EOG090X0AH4 Nuclear migration protein nudC, Daphnia magna [A0A162RKR0]

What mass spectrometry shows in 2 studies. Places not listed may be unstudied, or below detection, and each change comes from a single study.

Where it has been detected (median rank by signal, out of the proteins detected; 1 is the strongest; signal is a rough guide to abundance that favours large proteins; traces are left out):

• gut	rank 660 of 5000 (1 study)
• whole body	rank 730 of 4400 (1 study)
• whole organism	rank 940 of 2300 (1 study)